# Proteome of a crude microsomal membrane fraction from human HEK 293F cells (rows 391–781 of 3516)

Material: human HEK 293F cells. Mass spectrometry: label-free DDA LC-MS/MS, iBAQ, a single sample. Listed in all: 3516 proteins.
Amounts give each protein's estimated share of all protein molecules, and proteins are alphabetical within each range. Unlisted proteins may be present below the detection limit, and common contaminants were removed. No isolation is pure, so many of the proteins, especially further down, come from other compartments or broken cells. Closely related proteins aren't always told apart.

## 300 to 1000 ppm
ABHD10: known location: mitochondrion; ACAA1: known location: peroxisome; ACAD9: known location: mitochondrion; AGPS: known location: peroxisome; ALDH1B1: known location: mitochondrion; AMOT: known location: cell junction and tight junction; APOO: known location: mitochondrion and secreted; ARF4: known location: Golgi and membrane; ARF5: known location: Golgi and cytoplasm; ATP5MG: known location: mitochondrion.
ATP5MJ: known location: mitochondrion; BCAT2: known location: mitochondrion; CALD1: known location: cytoplasm and cytoskeleton; CAPRIN1: known location: cytoplasm and cytoplasmic ribonucleoprotein granule; CAPZA1: known location: cytoplasm and cytoskeleton; CAPZB: known location: cytoplasm and cytoskeleton; CCT3: known location: cytoplasm; CCT4: known location: cytoplasm and melanosome; CCT7: known location: cytoplasm; CD47: known location: cell membrane.
CD9: known location: cell membrane and membrane; CDC42: known location: cell membrane and cytoplasm; CKMT1A: known location: mitochondrion; CLIC4: known location: cytoplasm and cytoskeleton; CLIP1: known location: cytoplasm and cytoskeleton; CLTC: known location: cytoplasmic vesicle membrane and membrane; CNP: known location: membrane and melanosome; CNPY2: known location: endoplasmic reticulum; COMT: known location: cytoplasm and cell membrane; COPA: known location: cytoplasm and Golgi.
COPB1: known location: cytoplasm and Golgi; COPB2: known location: cytoplasm and cytosol; COPE: known location: cytoplasm and Golgi; CPOX: known location: mitochondrion; DCXR: known location: membrane; DDX39B: known location: nucleus and cytoplasm; DDX5: known location: nucleus and nucleolus; DHCR7: known location: endoplasmic reticulum; DNAJC5: known location: cytoplasm and cytosol; DPM1: known location: endoplasmic reticulum.
EIF2S2: known location: cytoplasm and cytosol; EIF3C/EIF3CL: known location: cytoplasm; ELOVL1: known location: endoplasmic reticulum; EMC4: known location: endoplasmic reticulum; ERO1A: known location: endoplasmic reticulum and Golgi; ESYT1: known location: endoplasmic reticulum and cell membrane; ETF1: known location: cytoplasm; FAM3C: known location: secreted and cytoplasmic vesicle; FDFT1: known location: endoplasmic reticulum; FKBP8: known location: mitochondrion.
FLNA: known location: cytoplasm and cell cortex; FUNDC2: known location: mitochondrion and nucleus; GALNT2: known location: Golgi and secreted; GGH: known location: secreted and extracellular space; GNAI3: known location: cytoplasm and cell membrane; GRPEL1: known location: mitochondrion; GSTK1: known location: peroxisome; HEXA: known location: lysosome; HEXB: known location: lysosome and cytoplasmic vesicle; HIGD1A: known location: mitochondrion.
HK1: known location: mitochondrion and cytoplasm; HNRNPA3: known location: nucleus; HSDL2: known location: peroxisome and mitochondrion; ILF3: known location: nucleus and nucleolus; KHSRP: known location: nucleus and cytoplasm; KPNB1: known location: cytoplasm and nucleus; LAMTOR4: known location: lysosome; LAP3: known location: cytoplasm; MAGT1: known location: cell membrane and endoplasmic reticulum; MLEC: known location: endoplasmic reticulum.
MPDU1: known location: membrane; MRPL1: known location: mitochondrion; MRPL13: known location: mitochondrion; MRPL14: known location: mitochondrion; MRPL20: known location: mitochondrion; MRPL24: known location: mitochondrion; MRPL39: known location: mitochondrion; MRPL45: known location: mitochondrion; MRPL48: known location: mitochondrion; MRPL50: known location: mitochondrion.
MRPL57: known location: mitochondrion; MRPS17: known location: mitochondrion; MRPS22: known location: mitochondrion; MRPS25: known location: mitochondrion; MTCH2: known location: mitochondrion; MTHFD2: known location: mitochondrion; MYH9: known location: cytoplasm and cytoskeleton; NAXE: known location: mitochondrion and secreted; NCLN: known location: endoplasmic reticulum; NDUFA11: known location: mitochondrion.
NDUFA12: known location: mitochondrion; NDUFA7: known location: mitochondrion; NDUFA9: known location: mitochondrion; NDUFS5: known location: mitochondrion; NDUFS8: known location: mitochondrion; NDUFV2: known location: mitochondrion; NEDD8: known location: nucleus; NONO: known location: nucleus and nucleolus; NPC2: known location: secreted and endoplasmic reticulum; NSF: known location: cytoplasm.
P3H1: known location: endoplasmic reticulum and secreted; P4HA1: known location: endoplasmic reticulum; P4HA2: known location: endoplasmic reticulum; PCYOX1: known location: lysosome; PGRMC2: known location: membrane and nucleus; PKM: known location: cytoplasm and nucleus; PLOD1: known location: rough endoplasmic reticulum membrane; PLOD2: known location: rough endoplasmic reticulum membrane; PMPCA: known location: mitochondrion; PMPCB: known location: mitochondrion.
PPA2: known location: mitochondrion; PPIF: known location: mitochondrion; PRDX2: known location: cytoplasm; PRRC1: known location: Golgi and cytoplasm; PRXL2A: known location: cytoplasm and secreted; PTGES3: known location: cytoplasm; PYCR1: known location: mitochondrion; RAB13: known location: cell membrane and cytoplasmic vesicle membrane; RAB14: known location: recycling endosome and early endosome membrane; RAB1B: known location: cytoplasm and membrane.
RAB21: known location: endoplasmic reticulum and Golgi; RAC1/RAC3/RAC2: known location: cell membrane and melanosome; RALA: known location: cell membrane and cleavage furrow; RANBP1; RPL18A: known location: cytoplasm; RPS15: known location: cytoplasm; RPS23: known location: cytoplasm and cytosol; RTCB: known location: nucleus and cytoplasm; RUVBL2: known location: nucleus and nucleoplasm; SACM1L: known location: endoplasmic reticulum and Golgi.
SAMM50: known location: mitochondrion and cytoplasm; SCPEP1: known location: secreted; SDF2L1: known location: endoplasmic reticulum; SEC11A: known location: endoplasmic reticulum; SEC61G: known location: endoplasmic reticulum; SEPTIN2: known location: cytoplasm and cytoskeleton; SEPTIN7: known location: cytoplasm and chromosome; SEPTIN9: known location: cytoplasm and cytoskeleton; SLC16A1: known location: cell membrane and basolateral cell membrane; SLC25A1: known location: mitochondrion.
SLC25A24: known location: mitochondrion; SLIRP: known location: mitochondrion and nucleus; SNRPD3: known location: cytoplasm and cytosol; SNU13: known location: nucleus and nucleolus; SNX3: known location: early endosome and cytoplasmic vesicle; SRP54: known location: nucleus and cytoplasm; SRP68: known location: cytoplasm and nucleus; SRSF1: known location: cytoplasm and nucleus; SRSF5: known location: nucleus; ST13/ST13P5: known location: cytoplasm.
STX7: known location: early endosome membrane; TFAM: known location: mitochondrion; TMED4: known location: endoplasmic reticulum; TMEM33: known location: endoplasmic reticulum and melanosome; TMEM97: known location: rough endoplasmic reticulum membrane and nucleus; TOMM22: known location: mitochondrion; TSPAN6: known location: membrane; U2AF2: known location: nucleus; UFL1: known location: endoplasmic reticulum and cytoplasm; UGGT1: known location: endoplasmic reticulum.
VAT1: known location: cytoplasm and mitochondrion; VPS29: known location: cytoplasm and membrane; VPS35: known location: cytoplasm and membrane; XRCC5: known location: nucleus and nucleolus; YWHAZ: known location: cytoplasm and melanosome.

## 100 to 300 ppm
ABCD3: known location: peroxisome; ABCE1: known location: cytoplasm and mitochondrion; ACBD3: known location: Golgi and mitochondrion; ACLY: known location: cytoplasm and cytosol; ACSL4: known location: mitochondrion and peroxisome; ACTR2: known location: cytoplasm and cytoskeleton; AK4: known location: mitochondrion; ALDH5A1: known location: mitochondrion; ALDH6A1: known location: mitochondrion; APEX1: known location: nucleus and nucleolus; ARF6: known location: cytoplasm and cytosol; ARG2: known location: mitochondrion; ATP6V1A: known location: cytoplasm and cytosol; ATPAF1: known location: mitochondrion; BAX: known location: mitochondrion and cytoplasm; BRI3BP: known location: mitochondrion; CAT: known location: peroxisome; CDIPT: known location: endoplasmic reticulum and cell membrane; CDK1: known location: nucleus and cytoplasm; CHCHD2/CHCHD2P9: known location: nucleus and mitochondrion; CIRBP: known location: nucleus and nucleoplasm; CLIC1: known location: nucleus and cytoplasm; CLPTM1: known location: membrane; CLPTM1L: known location: endoplasmic reticulum.
CNN3; COL2A1: known location: secreted and extracellular space; CORO1C: known location: cell membrane and cell projection; COX7A2L: known location: mitochondrion; CPT2: known location: mitochondrion; CSRP1: known location: nucleus; CTNNA1: known location: cytoplasm and cytoskeleton; CTTN: known location: cytoplasm and cytoskeleton; CYB5A: known location: endoplasmic reticulum and microsome membrane; CYP51A1: known location: endoplasmic reticulum and microsome membrane; DAP3: known location: mitochondrion; DARS1: known location: cytoplasm and cytosol; DDRGK1: known location: endoplasmic reticulum; DHCR24: known location: endoplasmic reticulum and Golgi; DHRS7: known location: endoplasmic reticulum; DHX9: known location: nucleus and nucleoplasm; DRG1: known location: nucleus and cytoplasm; EIF2S1: known location: cytoplasm and stress granule; EIF2S3/EIF2S3B: known location: cytoplasm and cytosol; EIF3B: known location: cytoplasm and stress granule; EIF3F: known location: cytoplasm; EIF3L: known location: cytoplasm; EIF4A3: known location: nucleus and cytoplasm; EMC1: known location: endoplasmic reticulum.
EMC3: known location: endoplasmic reticulum; EMC8: known location: endoplasmic reticulum; EPB41L2: known location: cytoplasm and cytoskeleton; EPHX1: known location: microsome membrane and endoplasmic reticulum; EPRS1: known location: cytoplasm and cytosol; EWSR1: known location: nucleus and cytoplasm; FEN1: known location: nucleus and nucleolus; FH: known location: mitochondrion and cytoplasm; FKBP1A: known location: cytoplasm and cytosol; FKBP4: known location: cytoplasm and cytosol; FUCA1: known location: lysosome; FUCA2: known location: secreted; GCDH: known location: mitochondrion; GLA: known location: lysosome; GLB1: known location: lysosome and cytoplasm; GLO1; GNAS: known location: cell membrane and apical cell membrane; GNS: known location: lysosome; GPD2: known location: mitochondrion; GPX1: known location: cytoplasm and mitochondrion; HCCS: known location: mitochondrion and membrane; HDHD5; HIBCH: known location: mitochondrion; HLA-A: known location: cell membrane and endoplasmic reticulum.
HLA-C: known location: cell membrane and endoplasmic reticulum; HMGA1: known location: nucleus and chromosome; HMOX2: known location: microsome membrane and endoplasmic reticulum; HNRNPDL: known location: nucleus and cytoplasm; HNRNPF: known location: nucleus and nucleoplasm; HNRNPL: known location: nucleus and nucleoplasm; IARS1: known location: cytoplasm and cytosol; IARS2: known location: mitochondrion; IDH3B: known location: mitochondrion; IGBP1: known location: cytoplasm; IGF2BP3: known location: nucleus and cytoplasm; ILF2: known location: nucleus and nucleolus; IQGAP1: known location: cell membrane and nucleus; IRS4: known location: cell membrane; ITGB1: known location: cell membrane and cell projection; IVD: known location: mitochondrion; KCTD12: known location: presynaptic cell membrane and postsynaptic cell membrane; KGD4: known location: mitochondrion; KHDRBS1: known location: nucleus and cytoplasm; KRT8: known location: cytoplasm and nucleus; LAMTOR1: known location: lysosome and late endosome membrane; LAMTOR3: known location: late endosome membrane; LARS1: known location: cytoplasm; LBR: known location: nucleus and endoplasmic reticulum.
LGALS3BP: known location: secreted and extracellular space; LIPA: known location: lysosome; LRPAP1: known location: rough endoplasmic reticulum lumen and endoplasmic reticulum; MACROH2A1: known location: nucleus and chromosome; MAGOHB: known location: nucleus; MARS1: known location: cytoplasm and cytosol; MCCC2: known location: mitochondrion; ME2: known location: mitochondrion; MICOS13: known location: mitochondrion; MMAB: known location: mitochondrion; MMUT: known location: mitochondrion and cytoplasm; MOGS: known location: endoplasmic reticulum; MRPL15: known location: mitochondrion; MRPL22: known location: mitochondrion; MRPL27: known location: mitochondrion; MRPL3: known location: mitochondrion; MRPL37: known location: mitochondrion; MRPL40: known location: mitochondrion; MRPL44: known location: mitochondrion; MRPS14: known location: mitochondrion; MRPS2: known location: mitochondrion; MRPS27: known location: cytoplasm and mitochondrion; MRPS31: known location: mitochondrion; MRPS34: known location: mitochondrion.
MRPS35: known location: mitochondrion; MRPS5: known location: mitochondrion; MRPS9: known location: mitochondrion; MTDH: known location: endoplasmic reticulum and nucleus; MTHFD1L: known location: mitochondrion; MYL12A/MYL12B/MYL9; NADK2: known location: mitochondrion; NDUFA10: known location: mitochondrion; NDUFA5: known location: mitochondrion; NDUFA8: known location: mitochondrion; NDUFAF2: known location: mitochondrion; NDUFAF3: known location: nucleus and mitochondrion; NDUFS2: known location: mitochondrion; NDUFS6: known location: mitochondrion; NDUFV1: known location: mitochondrion; NENF: known location: secreted and extracellular space; NIPSNAP1: known location: mitochondrion; NOMO3/NOMO2: known location: endoplasmic reticulum; NRAS: known location: cell membrane and Golgi; NT5DC2: known location: cytoplasm; NUCB2: known location: Golgi and membrane; OGDH: known location: mitochondrion and nucleus; OPA1; OXA1L: known location: mitochondrion.
OXCT1: known location: mitochondrion; PABPC4: known location: cytoplasm; PCMT1: known location: cytoplasm and cytosol; PDAP1; PEBP1: known location: cytoplasm; PGAM1/PGAM2; PGK1: known location: cytoplasm and cytosol; PLD3: known location: endoplasmic reticulum and lysosome; PNPT1: known location: cytoplasm and mitochondrion; POLDIP2: known location: mitochondrion and nucleus; PPIC: known location: cytoplasm; PPP1CA: known location: cytoplasm and nucleus; PRDX6: known location: cytoplasm and lysosome; PTCD3: known location: mitochondrion; PTPN1: known location: endoplasmic reticulum; RAB35: known location: cell membrane and membrane; RAB6A: known location: Golgi and cytoplasmic vesicle; RAB8A: known location: cell membrane and Golgi; RAB9A: known location: cell membrane and endoplasmic reticulum; RABAC1: known location: cell membrane and cytoplasm; RANGAP1: known location: cytoplasm and nucleus; RARS1: known location: cytoplasm and cytosol; RBBP7: known location: nucleus; RDH11: known location: endoplasmic reticulum.
RDX: known location: cell membrane and cytoplasm; RHEB: known location: endomembrane system and lysosome; RLIG1; RNF185: known location: mitochondrion and endoplasmic reticulum; RPS10; RUVBL1: known location: nucleus and nucleoplasm; S100A10; SCAMP1: known location: Golgi and recycling endosome membrane; SCAMP3: known location: membrane; SCD: known location: endoplasmic reticulum; SCFD1: known location: cytoplasm and endoplasmic reticulum; SDF4: known location: Golgi and cytoplasm; SEC23A: known location: cytoplasmic vesicle and copii-coated vesicle membrane; SEC63: known location: endoplasmic reticulum; SELENOF: known location: endoplasmic reticulum; SELENOI: known location: endoplasmic reticulum; SET/SETSIP: known location: cytoplasm and cytosol; SIGMAR1: known location: nucleus and cytoplasmic vesicle; SKIC8: known location: nucleus and cytoplasm; SLC25A4: known location: mitochondrion and membrane; SLC35B2: known location: Golgi; SLC3A2: known location: apical cell membrane and cell membrane; SNAP23: known location: cell membrane and synapse; SNRPA1: known location: nucleus.
SNRPD2: known location: cytoplasm and cytosol; SPCS2: known location: endoplasmic reticulum; SPTAN1; SRP72: known location: cytoplasm and endoplasmic reticulum; SRPRA: known location: endoplasmic reticulum; SRSF7: known location: nucleus and cytoplasm; SSRP1: known location: nucleus and nucleolus; STOM: known location: cell membrane and cytoplasm; STRAP: known location: cytoplasm and nucleus; STX12: known location: endosome membrane and Golgi; SUCLA2: known location: mitochondrion; SUCLG1: known location: mitochondrion; SUPT16H: known location: nucleus and chromosome; SYNJ2BP: known location: mitochondrion; TFRC: known location: cell membrane and melanosome; TIMM13: known location: mitochondrion; TIMM17B: known location: mitochondrion; TKT; TMED5: known location: endoplasmic reticulum and Golgi; TMED7: known location: endoplasmic reticulum and Golgi; TMEM126A: known location: mitochondrion; TMUB1: known location: membrane and postsynaptic cell membrane; TRA2B: known location: nucleus; TSFM: known location: mitochondrion.
TSPO: known location: mitochondrion; UBE2G2: known location: endoplasmic reticulum and lipid droplet; UBXN4: known location: endoplasmic reticulum and nucleus; UCHL1: known location: cytoplasm and endoplasmic reticulum; UFM1: known location: nucleus and cytoplasm; UQCRB: known location: mitochondrion; VAMP8: known location: lysosome and early endosome membrane; VPS26A: known location: cytoplasm and endosome membrane; YWHAB: known location: cytoplasm and melanosome; YWHAQ: known location: cytoplasm.